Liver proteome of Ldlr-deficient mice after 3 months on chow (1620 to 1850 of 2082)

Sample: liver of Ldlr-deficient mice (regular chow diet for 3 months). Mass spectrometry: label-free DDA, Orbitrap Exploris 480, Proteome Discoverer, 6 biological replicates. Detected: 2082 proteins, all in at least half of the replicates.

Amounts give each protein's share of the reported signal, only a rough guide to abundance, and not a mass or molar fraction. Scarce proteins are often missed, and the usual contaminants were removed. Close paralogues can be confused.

rank	symbol	share (ppm)	found_in
1620	Slc16a1	6.9	6/6
1621	Bub3	6.8	6/6
1622	Fabp7	6.8	6/6
1623	Septin10	6.8	6/6
1624	Chchd2	6.8	6/6
1625	Rbx1	6.8	6/6
1626	Gch1	6.7	6/6
1627	Capg	6.7	5/6
1628	Psmb8	6.7	6/6
1629	Emc2	6.7	6/6
1630	Ptbp3	6.6	6/6
1631	Gmppa	6.6	6/6
1632	Map2k1	6.6	6/6
1633	Iqgap1	6.6	6/6
1634	Kif1b	6.6	6/6
1635	Pctp	6.5	6/6
1636	Rab6a	6.5	6/6
1637	Ctsl	6.5	6/6
1638	Fkbp3	6.5	6/6
1639	Fis1	6.5	6/6
1640	Pdxdc1	6.5	6/6
1641	Pi4ka	6.4	6/6
1642	Tbl2	6.4	6/6
1643	Eps8l2	6.3	6/6
1644	Sfxn5	6.3	5/6
1645	Scd1	6.3	6/6
1646	Pkp2	6.2	6/6
1647	Timm50	6.2	6/6
1648	Chmp4b	6.2	6/6
1649	Sec62	6.2	6/6
1650	Ddrgk1	6.2	5/6
1651	QNG1	6.2	6/6
1652	Camp	6.1	6/6
1653	Sf1	6.1	6/6
1654	Cdc37	6	6/6
1655	Tmbim6	6	6/6
1656	Pnkd	6	6/6
1657	Nudt21	6	6/6
1658	Rai14	5.9	6/6
1659	Mmgt1	5.9	6/6
1660	Tpd52	5.9	6/6
1661	Aimp2	5.9	6/6
1662	Yif1a	5.9	6/6
1663	Edc4	5.8	6/6
1664	Slc25a42	5.8	5/6
1665	Ppm1g	5.8	6/6
1666	Eif2s3y	5.8	6/6
1667	Cdh2	5.7	6/6
1668	Trmt112	5.7	5/6
1669	Snx12	5.6	5/6
1670	Dnajb11	5.6	6/6
1671	Pnlip	5.6	5/6
1672	Mov10	5.5	6/6
1673	Coro7	5.5	6/6
1674	Myo18a	5.5	6/6
1675	Sgta	5.5	6/6
1676	Pex16	5.4	6/6
1677	Magohb	5.4	6/6
1678	Colgalt1	5.4	6/6
1679	Huwe1	5.4	6/6
1680	Pdap1	5.4	6/6
1681	Nedd4	5.4	6/6
1682	Abcb4	5.4	6/6
1683	Dhtkd1	5.3	5/6
1684	Purb	5.3	6/6
1685	Pcdh1	5.3	6/6
1686	Abcb7	5.3	6/6
1687	Lamp1	5.3	6/6
1688	Stx7	5.3	6/6
1689	Pym1	5.3	6/6
1690	Hm13	5.3	5/6
1691	Igbp1	5.2	6/6
1692	Gna13	5.2	6/6
1693	Umps	5.2	6/6
1694	Hacd2	5.2	6/6
1695	Alg5	5.2	6/6
1696	Ppcs	5.1	6/6
1697	Coa3	5.1	6/6
1698	Crat	5.1	5/6
1699	Adsl	5.1	6/6
1700	Pir	5.1	5/6
1701	Serpind1	5.1	6/6
1702	Mesd	5.1	6/6
1703	Cela1	5.1	5/6
1704	Serpinf2	5.1	6/6
1705	Ccdc25	5	6/6
1706	Sec24d	5	6/6
1707	Apoa5	5	6/6
1708	Tom1	5	6/6
1709	Uap1l1	5	6/6
1710	Cd36	5	6/6
1711	Srd5a1	5	6/6
1712	Creld2	4.9	6/6
1713	Lsm12	4.9	6/6
1714	Eif1a	4.9	6/6
1715	Ugt1a5	4.9	6/6
1716	Pak2	4.9	6/6
1717	Nup93	4.9	6/6
1718	Cast	4.8	6/6
1719	Tmem19	4.8	6/6
1720	Tjp1	4.8	6/6
1721	Dnajc11	4.7	5/6
1722	Eny2	4.6	6/6
1723	Cotl1	4.6	6/6
1724	Timm17b	4.6	6/6
1725	Eif3j1	4.6	6/6
1726	Macf1	4.5	5/6
1727	Atp6v1d	4.5	6/6
1728	Ppp5c	4.5	6/6
1729	Zbtb8os	4.5	6/6
1730	Acss3	4.5	6/6
1731	Flad1	4.5	6/6
1732	Coro1a	4.5	6/6
1733	Ugt1a9	4.5	6/6
1734	Pts	4.5	6/6
1735	Elovl2	4.4	5/6
1736	Rab5b	4.4	6/6
1737	Snap23	4.4	6/6
1738	Akt1s1	4.4	6/6
1739	Iba57	4.3	6/6
1740	Sos1	4.3	6/6
1741	Manba	4.3	6/6
1742	Bloc1s3	4.3	6/6
1743	Gna11	4.3	5/6
1744	Hsd17b6	4.3	4/6
1745	Hnrnpa1	4.3	6/6
1746	Adprs	4.3	6/6
1747	Cnn3	4.2	6/6
1748	Tns1	4.2	6/6
1749	Aspscr1	4.2	6/6
1750	Tor1aip1	4.2	6/6
1751	Rhog	4.1	6/6
1752	Lsm4	4.1	6/6
1753	Lamtor1	4.1	6/6
1754	Rtn4ip1	4.1	6/6
1755	Ktn1	4.1	6/6
1756	Zyx	4.1	6/6
1757	Kctd12	4	6/6
1758	Agt	4	6/6
1759	Lsm3	4	6/6
1760	Abcc3	4	6/6
1761	Adss1	4	6/6
1762	Mrpl14	3.9	5/6
1763	Gpld1	3.9	6/6
1764	Tor1aip2	3.9	6/6
1765	Arfgap1	3.9	5/6
1766	Mrps34	3.8	5/6
1767	Ccdc51	3.8	6/6
1768	Srp19	3.8	6/6
1769	Gsdmd	3.8	6/6
1770	Gimap4	3.8	6/6
1771	Xpnpep1	3.8	6/6
1772	Cbx3	3.8	6/6
1773	Myo6	3.8	6/6
1774	Ipo5	3.8	6/6
1775	Nucks1	3.8	6/6
1776	Spta1	3.7	6/6
1777	Srsf4	3.7	6/6
1778	Cryzl2	3.7	6/6
1779	Sec23b	3.7	6/6
1780	Inhca	3.7	6/6
1781	Golga5	3.7	6/6
1782	Kpna3	3.6	5/6
1783	Puf60	3.6	6/6
1784	Eftud2	3.6	6/6
1785	Tomm40	3.6	6/6
1786	Hexb	3.6	6/6
1787	Acacb	3.5	6/6
1788	Pdcd4	3.5	6/6
1789	Pfdn2	3.5	5/6
1790	Sf3b1	3.5	6/6
1791	Optn	3.5	5/6
1792	Gyg	3.5	6/6
1793	Mrpl1	3.5	6/6
1794	Parp9	3.4	5/6
1795	Naa50	3.4	5/6
1796	Sf3a3	3.4	6/6
1797	Gadd45gip1	3.4	6/6
1798	Chtop	3.4	6/6
1799	Lsr	3.4	6/6
1800	Ddx39a	3.4	6/6
1801	Ceacam1	3.4	6/6
1802	Txnrd2	3.3	3/6
1803	H1-1	3.3	6/6
1804	Tra2b	3.3	6/6
1805	Sorbs2	3.2	6/6
1806	Glrx3	3.2	5/6
1807	Dtx3l	3.2	6/6
1808	Psmb10	3.2	6/6
1809	Mrpl3	3.2	6/6
1810	Cpne1	3.2	6/6
1811	Fubp1	3.2	5/6
1812	Palmd	3.2	6/6
1813	Dsg2	3.1	6/6
1814	Htra2	3.1	6/6
1815	Itih1	3.1	5/6
1816	Scrn3	3.1	4/6
1817	Sirt3	3.1	6/6
1818	Pnpt1	3.1	6/6
1819	Apex1	3.1	6/6
1820	Ppp1r7	3	6/6
1821	2210010C04Rik	3	5/6
1822	Sf3a1	3	6/6
1823	Pex6	3	6/6
1824	Stx4	3	6/6
1825	Tmem214	2.9	5/6
1826	Pcyt1a	2.9	6/6
1827	Chmp1b1	2.9	6/6
1828	Pcnp	2.8	5/6
1829	Gfm2	2.8	5/6
1830	Tmem135	2.8	5/6
1831	Zpr1	2.8	6/6
1832	Lgals3bp	2.8	6/6
1833	Ecsit	2.8	6/6
1834	Plxnb2	2.8	6/6
1835	Osbpl1a	2.8	6/6
1836	Abcd1	2.8	6/6
1837	Atxn2l	2.7	6/6
1838	Golim4	2.7	6/6
1839	Myh2	2.7	6/6
1840	Sphk2	2.7	6/6
1841	Dazap1	2.6	6/6
1842	Serpinh1	2.6	6/6
1843	Myh10	2.6	6/6
1844	Elovl5	2.6	3/6
1845	Q5EBG8	2.6	6/6
1846	Brk1	2.6	6/6
1847	Tpr	2.6	6/6
1848	Snrpg	2.6	4/6
1849	Col18a1	2.6	5/6
1850	Emc3	2.6	6/6